Phosphoglucomutase 2 like 1 (PGM2L1) in Equus caballus

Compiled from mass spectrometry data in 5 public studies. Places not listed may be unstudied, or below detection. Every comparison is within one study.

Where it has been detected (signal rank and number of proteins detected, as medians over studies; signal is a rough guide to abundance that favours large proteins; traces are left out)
• left atrium  #1300 of 3100 (3 studies, 1300 to 2800)
• superficial digital flexor tendon  #1800 of 4600 (1 study)
• common digital extensor tendon  #1700 of 3800 (1 study)
• deep digital flexor tendon  #1700 of 3900 (1 study)
• right atrium  #2100 of 3900 (2 studies, 1400 to 2800)
• left ventricle  #2100 of 3600 (2 studies, 1200 to 3000)
• articular cartilage  #2000 of 3000 (1 study)
• right ventricle  #3000 of 4600 (1 study)